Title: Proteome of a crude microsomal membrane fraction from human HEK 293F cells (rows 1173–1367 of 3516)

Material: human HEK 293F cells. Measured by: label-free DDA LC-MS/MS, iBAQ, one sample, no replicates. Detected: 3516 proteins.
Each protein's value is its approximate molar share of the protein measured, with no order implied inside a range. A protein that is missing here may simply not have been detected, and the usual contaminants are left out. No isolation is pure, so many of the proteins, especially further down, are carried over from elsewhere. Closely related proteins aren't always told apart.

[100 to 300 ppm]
{"symbol": "ANXA5", "protein": "Annexin A5", "known location": ""}
{"symbol": "DDX6", "protein": "Probable ATP-dependent RNA helicase DDX6", "known location": "cytoplasm and p-body"}
{"symbol": "MRPS21", "protein": "Small ribosomal subunit protein bS21m", "known location": "mitochondrion"}
{"symbol": "NDUFA3", "protein": "NADH dehydrogenase [ubiquinone] 1 alpha subcomplex subunit 3", "known location": "mitochondrion"}
{"symbol": "TMEM106B", "protein": "Transmembrane protein 106B", "known location": "late endosome membrane and lysosome"}

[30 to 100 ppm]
{"gene": "ABCF1", "protein name": "ATP-binding cassette sub-family F member 1", "known location": "cytoplasm and nucleus"}
{"gene": "ACAT2", "protein name": "Acetyl-CoA acetyltransferase, cytosolic", "known location": "cytoplasm and cytosol"}
{"gene": "ACBD5", "protein name": "Acyl-CoA-binding domain-containing protein 5", "known location": "peroxisome"}
{"gene": "ACOT1/ACOT2", "protein name": "Acyl-coenzyme A thioesterase 1", "known location": "cytoplasm and cytosol"}
{"gene": "ACYP1", "protein name": "Acylphosphatase-1", "known location": ""}
{"gene": "AGTRAP", "protein name": "Type-1 angiotensin II receptor-associated protein", "known location": "endoplasmic reticulum and Golgi"}
{"gene": "ALCAM", "protein name": "CD166 antigen", "known location": "cell membrane and cell projection"}
{"gene": "ALDH4A1", "protein name": "Delta-1-pyrroline-5-carboxylate dehydrogenase, mitochondrial", "known location": "mitochondrion"}
{"gene": "ANXA11", "protein name": "Annexin A11", "known location": "cytoplasm and melanosome"}
{"gene": "ANXA4", "protein name": "Annexin A4", "known location": "zymogen granule membrane"}
{"gene": "AP2B1", "protein name": "AP-2 complex subunit beta", "known location": "cell membrane and membrane"}
{"gene": "APOOL", "protein name": "MICOS complex subunit MIC27", "known location": "mitochondrion"}
{"gene": "ARPC2", "protein name": "Actin-related protein 2/3 complex subunit 2", "known location": "cytoplasm and cytoskeleton"}
{"gene": "ASPH", "protein name": "Aspartyl/asparaginyl beta-hydroxylase", "known location": "endoplasmic reticulum and sarcoplasmic reticulum membrane"}
{"gene": "ATP2C1", "protein name": "Calcium-transporting ATPase type 2C member 1", "known location": "Golgi"}
{"gene": "ATP5PB", "protein name": "ATP synthase peripheral stalk subunit b, mitochondrial", "known location": "mitochondrion"}
{"gene": "ATP6V0D1", "protein name": "V-type proton ATPase subunit d 1", "known location": "membrane and lysosome"}
{"gene": "ATP6V1F", "protein name": "V-type proton ATPase subunit F", "known location": "cytoplasmic vesicle and secretory vesicle"}
{"gene": "BCKDHA", "protein name": "2-oxoisovalerate dehydrogenase subunit alpha, mitochondrial", "known location": "mitochondrion"}
{"gene": "BCKDK", "protein name": "Branched-chain alpha-ketoacid dehydrogenase kinase", "known location": "mitochondrion"}
{"gene": "BPNT2", "protein name": "Golgi-resident adenosine 3',5'-bisphosphate 3'-phosphatase", "known location": "Golgi"}
{"gene": "BZW1", "protein name": "eIF5-mimic protein 2", "known location": ""}
{"gene": "CBX1", "protein name": "Chromobox protein homolog 1", "known location": "nucleus"}
{"gene": "CLINT1", "protein name": "Clathrin interactor 1", "known location": "cytoplasm and perinuclear region"}
{"gene": "CLTA", "protein name": "Clathrin light chain A", "known location": "cytoplasmic vesicle membrane and membrane"}
{"gene": "CMPK1", "protein name": "UMP-CMP kinase", "known location": "nucleus and cytoplasm"}
{"gene": "COMMD1", "protein name": "COMM domain-containing protein 1", "known location": "nucleus and cytoplasm"}
{"gene": "COQ8A", "protein name": "Atypical kinase COQ8A, mitochondrial", "known location": "mitochondrion"}
{"gene": "CORO1B", "protein name": "Coronin-1B", "known location": "cytoplasm and cytoskeleton"}
{"gene": "COX15", "protein name": "Heme A synthase COX15", "known location": "mitochondrion"}
{"gene": "CSE1L", "protein name": "Exportin-2", "known location": "cytoplasm and nucleus"}
{"gene": "CTSB", "protein name": "Cathepsin B", "known location": "lysosome and melanosome"}
{"gene": "CTSL", "protein name": "Procathepsin L", "known location": "lysosome and apical cell membrane"}
{"gene": "CUTA", "protein name": "Protein CutA", "known location": ""}
{"gene": "CXADR", "protein name": "Coxsackievirus and adenovirus receptor", "known location": "cell membrane and basolateral cell membrane"}
{"gene": "DAZAP1", "protein name": "DAZ-associated protein 1", "known location": "cytoplasm and nucleus"}
{"gene": "DBT", "protein name": "Lipoamide acyltransferase component of branched-chain alpha-keto acid dehydrogenase complex, mitochondrial", "known location": "mitochondrion"}
{"gene": "DEGS1", "protein name": "Sphingolipid delta(4)-desaturase DES1", "known location": "mitochondrion and endoplasmic reticulum"}
{"gene": "DHX15", "protein name": "ATP-dependent RNA helicase DHX15", "known location": "nucleus and nucleolus"}
{"gene": "DNAJC19", "protein name": "Mitochondrial import inner membrane translocase subunit TIM14", "known location": "mitochondrion"}
{"gene": "DYNC1H1", "protein name": "Cytoplasmic dynein 1 heavy chain 1", "known location": "cytoplasm and cytoskeleton"}
{"gene": "EFTUD2", "protein name": "116 kDa U5 small nuclear ribonucleoprotein component", "known location": "nucleus"}
{"gene": "EHD4", "protein name": "EH domain-containing protein 4", "known location": "early endosome membrane and recycling endosome membrane"}
{"gene": "EIF3J", "protein name": "Eukaryotic translation initiation factor 3 subunit J", "known location": "cytoplasm"}
{"gene": "EIF3M", "protein name": "Eukaryotic translation initiation factor 3 subunit M", "known location": "cytoplasm"}
{"gene": "EIF4E", "protein name": "Eukaryotic translation initiation factor 4E", "known location": "cytoplasm and p-body"}
{"gene": "ELOB", "protein name": "Elongin-B", "known location": "nucleus"}
{"gene": "EMC7", "protein name": "Endoplasmic reticulum membrane protein complex subunit 7", "known location": "endoplasmic reticulum"}
{"gene": "ENAH", "protein name": "Protein enabled homolog", "known location": "cytoplasm and cytoskeleton"}
{"gene": "EPB41L3", "protein name": "Band 4.1-like protein 3", "known location": "cytoplasm and cytoskeleton"}
{"gene": "ERGIC3", "protein name": "Endoplasmic reticulum-Golgi intermediate compartment protein 3", "known location": "endoplasmic reticulum and Golgi"}
{"gene": "F11R", "protein name": "Junctional adhesion molecule A", "known location": "cell junction and tight junction"}
{"gene": "FAM241A", "protein name": "Uncharacterized protein FAM241A", "known location": "membrane"}
{"gene": "FUBP1", "protein name": "Far upstream element-binding protein 1", "known location": "nucleus"}
{"gene": "FXN", "protein name": "Frataxin, mitochondrial", "known location": "mitochondrion and cytoplasm"}
{"gene": "G3BP2", "protein name": "Ras GTPase-activating protein-binding protein 2", "known location": "cytoplasm and stress granule"}
{"gene": "GADD45GIP1", "protein name": "Large ribosomal subunit protein mL64", "known location": "mitochondrion and nucleus"}
{"gene": "GARS1", "protein name": "Glycine--tRNA ligase", "known location": "cytoplasm and cell projection"}
{"gene": "GLG1", "protein name": "Golgi apparatus protein 1", "known location": "Golgi and cytoplasm"}
{"gene": "GLIPR2", "protein name": "Golgi-associated plant pathogenesis-related protein 1", "known location": "Golgi"}
{"gene": "GOLGA2", "protein name": "Golgin subfamily A member 2", "known location": "Golgi and endoplasmic reticulum"}
{"gene": "GPI", "protein name": "Glucose-6-phosphate isomerase", "known location": "cytoplasm and secreted"}
{"gene": "GPR180", "protein name": "Integral membrane protein GPR180", "known location": "membrane"}
{"gene": "GRB2", "protein name": "Growth factor receptor-bound protein 2", "known location": "nucleus and cytoplasm"}
{"gene": "GSTO1", "protein name": "Glutathione S-transferase omega-1", "known location": "cytoplasm and cytosol"}
{"gene": "GSTZ1", "protein name": "Maleylacetoacetate isomerase", "known location": "cytoplasm"}
{"gene": "GUK1", "protein name": "Guanylate kinase", "known location": "photoreceptor inner segment and cytoplasm"}
{"gene": "HARS2", "protein name": "Histidine--tRNA ligase, mitochondrial", "known location": "mitochondrion"}
{"gene": "HAX1", "protein name": "HCLS1-associated protein X-1", "known location": "mitochondrion and endoplasmic reticulum"}
{"gene": "HEBP1", "protein name": "Heme-binding protein 1", "known location": "cytoplasm"}
{"gene": "HINT1", "protein name": "Adenosine 5'-monophosphoramidase HINT1", "known location": "cytoplasm and nucleus"}
{"gene": "HINT2", "protein name": "Adenosine 5'-monophosphoramidase HINT2", "known location": "mitochondrion"}
{"gene": "HNRNPA0", "protein name": "Heterogeneous nuclear ribonucleoprotein A0", "known location": "nucleus"}
{"gene": "IPO5", "protein name": "Importin-5", "known location": "cytoplasm and nucleus"}
{"gene": "ISOC1", "protein name": "Isochorismatase domain-containing protein 1", "known location": ""}
{"gene": "KNSTRN", "protein name": "Small kinetochore-associated protein", "known location": "nucleus and chromosome"}
{"gene": "LIMA1", "protein name": "LIM domain and actin-binding protein 1", "known location": "cytoplasm and cell junction"}
{"gene": "LIN7C/LIN7A", "protein name": "Protein lin-7 homolog C", "known location": "cell membrane and basolateral cell membrane"}
{"gene": "LPCAT1", "protein name": "Lysophosphatidylcholine acyltransferase 1", "known location": "endoplasmic reticulum and Golgi"}
{"gene": "LSS", "protein name": "Lanosterol synthase", "known location": "endoplasmic reticulum"}
{"gene": "MANF", "protein name": "Mesencephalic astrocyte-derived neurotrophic factor", "known location": "secreted and endoplasmic reticulum"}
{"gene": "MCM3", "protein name": "DNA replication licensing factor MCM3", "known location": "nucleus and chromosome"}
{"gene": "MECR", "protein name": "Enoyl-[acyl-carrier-protein] reductase, mitochondrial", "known location": "mitochondrion and cytoplasm"}
{"gene": "MFN2", "protein name": "Mitofusin-2", "known location": "mitochondrion"}
{"gene": "MGST3", "protein name": "Glutathione S-transferase 3, mitochondrial", "known location": "mitochondrion"}
{"gene": "MIEN1", "protein name": "Migration and invasion enhancer 1", "known location": "cytoplasm and cytosol"}
{"gene": "MLLT11", "protein name": "Protein AF1q", "known location": "nucleus and cytoplasm"}
{"gene": "MPC2", "protein name": "Mitochondrial pyruvate carrier 2", "known location": "mitochondrion"}
{"gene": "MPG", "protein name": "DNA-3-methyladenine glycosylase", "known location": "cytoplasm and mitochondrion"}
{"gene": "MPST", "protein name": "3-mercaptopyruvate sulfurtransferase", "known location": "cytoplasm and mitochondrion"}
{"gene": "MRPL11", "protein name": "Large ribosomal subunit protein uL11m", "known location": "mitochondrion"}
{"gene": "MRPL18", "protein name": "Large ribosomal subunit protein uL18m", "known location": "mitochondrion"}
{"gene": "MRPS15", "protein name": "Small ribosomal subunit protein uS15m", "known location": "mitochondrion"}
{"gene": "MRPS26", "protein name": "Small ribosomal subunit protein mS26", "known location": "mitochondrion"}
{"gene": "MRPS28", "protein name": "Small ribosomal subunit protein bS1m", "known location": "mitochondrion"}
{"gene": "MT-ND5", "protein name": "NADH-ubiquinone oxidoreductase chain 5", "known location": "mitochondrion"}
{"gene": "MTFP1", "protein name": "Mitochondrial fission process protein 1", "known location": "mitochondrion"}
{"gene": "MTPAP", "protein name": "Poly(A) RNA polymerase, mitochondrial", "known location": "cytoplasm and mitochondrion"}
{"gene": "MTPN", "protein name": "Myotrophin", "known location": "cytoplasm and nucleus"}
{"gene": "MYO1D", "protein name": "Unconventional myosin-Id", "known location": "cytoplasm and perikaryon"}
{"gene": "NAP1L4", "protein name": "Nucleosome assembly protein 1-like 4", "known location": "nucleus and cytoplasm"}
{"gene": "NASP", "protein name": "Nuclear autoantigenic sperm protein", "known location": "cytoplasm and nucleus"}
{"gene": "NCKAP1", "protein name": "Nck-associated protein 1", "known location": "cell membrane and cell projection"}
{"gene": "NME3", "protein name": "Nucleoside diphosphate kinase 3", "known location": "mitochondrion and cytoplasm"}
{"gene": "NSUN2", "protein name": "RNA cytosine C(5)-methyltransferase NSUN2", "known location": "nucleus and nucleolus"}
{"gene": "NUDC", "protein name": "Nuclear migration protein nudC", "known location": "cytoplasm and cytoskeleton"}
{"gene": "NUP107", "protein name": "Nuclear pore complex protein Nup107", "known location": "nucleus and nuclear pore complex"}
{"gene": "NUP35", "protein name": "Nucleoporin NUP35", "known location": "nucleus and nuclear pore complex"}
{"gene": "OSBP", "protein name": "Oxysterol-binding protein 1", "known location": "cytoplasm and cytosol"}
{"gene": "PACSIN2", "protein name": "Protein kinase C and casein kinase substrate in neurons protein 2", "known location": "cytoplasm and cytoskeleton"}
{"gene": "PALS2", "protein name": "Protein PALS2", "known location": "membrane"}
{"gene": "PAWR", "protein name": "PRKC apoptosis WT1 regulator protein", "known location": "cytoplasm and nucleus"}
{"gene": "PC", "protein name": "Pyruvate carboxylase, mitochondrial", "known location": "mitochondrion"}
{"gene": "PCK2", "protein name": "Phosphoenolpyruvate carboxykinase [GTP], mitochondrial", "known location": "mitochondrion"}
{"gene": "PEX3", "protein name": "Peroxisomal biogenesis factor 3", "known location": "peroxisome"}
{"gene": "PIGS", "protein name": "GPI-anchor transamidase component PIGS", "known location": "endoplasmic reticulum"}
{"gene": "POFUT1", "protein name": "GDP-fucose protein O-fucosyltransferase 1", "known location": "endoplasmic reticulum"}
{"gene": "PPIE", "protein name": "Peptidyl-prolyl cis-trans isomerase E", "known location": "nucleus"}
{"gene": "PREB", "protein name": "Guanine nucleotide-exchange factor SEC12", "known location": "endoplasmic reticulum and nucleus"}
{"gene": "PSMA1", "protein name": "Proteasome subunit alpha type-1", "known location": "cytoplasm and nucleus"}
{"gene": "PSMA4", "protein name": "Proteasome subunit alpha type-4", "known location": "cytoplasm and nucleus"}
{"gene": "PSMA5", "protein name": "Proteasome subunit alpha type-5", "known location": "cytoplasm and nucleus"}
{"gene": "PSMA7", "protein name": "Proteasome subunit alpha type-7", "known location": "cytoplasm and nucleus"}
{"gene": "PSMC5", "protein name": "26S proteasome regulatory subunit 8", "known location": "cytoplasm and nucleus"}
{"gene": "PTCD1", "protein name": "Pentatricopeptide repeat-containing protein 1, mitochondrial", "known location": "mitochondrion"}
{"gene": "RAB3B", "protein name": "Ras-related protein Rab-3B", "known location": "cell membrane and Golgi"}
{"gene": "RAB3D", "protein name": "Ras-related protein Rab-3D", "known location": "cell membrane"}
{"gene": "RAB4A", "protein name": "Ras-related protein Rab-4A", "known location": "membrane and cytoplasm"}
{"gene": "RALY", "protein name": "RNA-binding protein Raly", "known location": "nucleus"}
{"gene": "RAP2C", "protein name": "Ras-related protein Rap-2c", "known location": "cytoplasm and recycling endosome membrane"}
{"gene": "RBM39", "protein name": "RNA-binding protein 39", "known location": "nucleus"}
{"gene": "RHOG", "protein name": "Rho-related GTP-binding protein RhoG", "known location": "cell membrane"}
{"gene": "RHOT1", "protein name": "Mitochondrial Rho GTPase 1", "known location": "mitochondrion"}
{"gene": "RP2", "protein name": "Protein XRP2", "known location": "cell membrane and cell projection"}
{"gene": "RPA1", "protein name": "Replication protein A 70 kDa DNA-binding subunit", "known location": "nucleus and pml body"}
{"gene": "RPA2", "protein name": "Replication protein A 32 kDa subunit", "known location": "nucleus and pml body"}
{"gene": "RPL38", "protein name": "Large ribosomal subunit protein eL38", "known location": "cytoplasm"}
{"gene": "RTF2", "protein name": "Replication termination factor 2", "known location": "chromosome"}
{"gene": "SARNP", "protein name": "SAP domain-containing ribonucleoprotein", "known location": "nucleus"}
{"gene": "SARS2", "protein name": "Serine--tRNA ligase, mitochondrial", "known location": "mitochondrion"}
{"gene": "SBDS", "protein name": "Ribosome maturation protein SBDS", "known location": "cytoplasm and nucleus"}
{"gene": "SCAMP2", "protein name": "Secretory carrier-associated membrane protein 2", "known location": "Golgi and recycling endosome membrane"}
{"gene": "SCO1", "protein name": "Protein SCO1 homolog, mitochondrial", "known location": "mitochondrion"}
{"gene": "SDR39U1", "protein name": "Epimerase family protein SDR39U1", "known location": ""}
{"gene": "SELENOH", "protein name": "Selenoprotein H", "known location": ""}
{"gene": "SEPTIN8", "protein name": "Septin-8", "known location": "cytoplasm and cytoskeleton"}
{"gene": "SF3A3", "protein name": "Splicing factor 3A subunit 3", "known location": "nucleus"}
{"gene": "SFXN3", "protein name": "Sideroflexin-3", "known location": "mitochondrion"}
{"gene": "SLC25A12", "protein name": "Electrogenic aspartate/glutamate antiporter SLC25A12, mitochondrial", "known location": "mitochondrion"}
{"gene": "SLC25A20", "protein name": "Mitochondrial carnitine/acylcarnitine carrier protein", "known location": "mitochondrion"}
{"gene": "SLC25A32", "protein name": "Solute carrier family 25 member 32", "known location": "mitochondrion"}
{"gene": "SLC2A1", "protein name": "Solute carrier family 2, facilitated glucose transporter member 1", "known location": "cell membrane and melanosome"}
{"gene": "SLC35A4", "protein name": "SLC35A4 upstream open reading frame protein", "known location": "mitochondrion"}
{"gene": "SMIM12", "protein name": "Small integral membrane protein 12", "known location": "membrane"}
{"gene": "SNRPA", "protein name": "U1 small nuclear ribonucleoprotein A", "known location": "nucleus"}
{"gene": "SNRPB2", "protein name": "U2 small nuclear ribonucleoprotein B''", "known location": "nucleus"}
{"gene": "SNX27", "protein name": "Sorting nexin-27", "known location": "early endosome membrane and cytoplasm"}
{"gene": "SPTLC2", "protein name": "Serine palmitoyltransferase 2", "known location": "endoplasmic reticulum"}
{"gene": "SRPK1", "protein name": "SRSF protein kinase 1", "known location": "cytoplasm and nucleus"}
{"gene": "SRSF10/SRSF12", "protein name": "Serine/arginine-rich splicing factor 10", "known location": "nucleus and cytoplasm"}
{"gene": "SRSF6", "protein name": "Serine/arginine-rich splicing factor 6", "known location": "nucleus"}
{"gene": "SSU72", "protein name": "RNA polymerase II subunit A C-terminal domain phosphatase SSU72", "known location": "nucleus and cytoplasm"}
{"gene": "STMN1", "protein name": "Stathmin", "known location": "cytoplasm and cytoskeleton"}
{"gene": "STT3B", "protein name": "Dolichyl-diphosphooligosaccharide--protein glycosyltransferase subunit STT3B", "known location": "endoplasmic reticulum"}
{"gene": "STX18", "protein name": "Syntaxin-18", "known location": "endoplasmic reticulum and Golgi"}
{"gene": "STX4", "protein name": "Syntaxin-4", "known location": "cell membrane and cell projection"}
{"gene": "SUMO1/SUMO1P1", "protein name": "Small ubiquitin-related modifier 1", "known location": "nucleus and cytoplasm"}
{"gene": "SUPV3L1", "protein name": "ATP-dependent RNA helicase SUPV3L1, mitochondrial", "known location": "nucleus and mitochondrion"}
{"gene": "SYNGR2", "protein name": "Synaptogyrin-2", "known location": "cytoplasmic vesicle membrane and cytoplasmic vesicle"}
{"gene": "TACO1", "protein name": "Translational activator of cytochrome c oxidase 1", "known location": "mitochondrion"}
{"gene": "TBL2", "protein name": "Transducin beta-like protein 2", "known location": ""}
{"gene": "TDRKH", "protein name": "Tudor and KH domain-containing protein", "known location": "cytoplasm and mitochondrion"}
{"gene": "TM9SF3", "protein name": "Transmembrane 9 superfamily member 3", "known location": "membrane"}
{"gene": "TM9SF4", "protein name": "Transmembrane 9 superfamily member 4", "known location": "membrane and Golgi"}
{"gene": "TMEM205", "protein name": "Transmembrane protein 205", "known location": "membrane"}
{"gene": "TMEM214", "protein name": "Transmembrane protein 214", "known location": "endoplasmic reticulum"}
{"gene": "TMEM65", "protein name": "Transmembrane protein 65", "known location": "cell membrane and mitochondrion"}
{"gene": "TMPO", "protein name": "Lamina-associated polypeptide 2, isoform alpha", "known location": "nucleus and chromosome"}
{"gene": "TMX2", "protein name": "Thioredoxin-related transmembrane protein 2", "known location": "endoplasmic reticulum and mitochondrion"}
{"gene": "TOR1A", "protein name": "Torsin-1A", "known location": "endoplasmic reticulum and nucleus"}
{"gene": "TOR1AIP1", "protein name": "Torsin-1A-interacting protein 1", "known location": "nucleus"}
{"gene": "TOR1AIP2", "protein name": "Torsin-1A-interacting protein 2", "known location": "endoplasmic reticulum and nucleus"}
{"gene": "TP53I11", "protein name": "Tumor protein p53-inducible protein 11", "known location": ""}
{"gene": "TUBB2B", "protein name": "Tubulin beta-2B chain", "known location": "cytoplasm and cytoskeleton"}
{"gene": "TUBB6", "protein name": "Tubulin beta-6 chain", "known location": "cytoplasm and cytoskeleton"}
{"gene": "UBL5", "protein name": "Ubiquitin-like protein 5", "known location": "cytoplasm and nucleus"}
{"gene": "UBQLN1", "protein name": "Ubiquilin-1", "known location": "cytoplasm and nucleus"}
{"gene": "UFD1", "protein name": "Ubiquitin recognition factor in ER-associated degradation protein 1", "known location": "nucleus and cytoplasm"}
{"gene": "YIPF4", "protein name": "Protein YIPF4", "known location": "Golgi"}
{"gene": "YWHAH", "protein name": "14-3-3 protein eta", "known location": ""}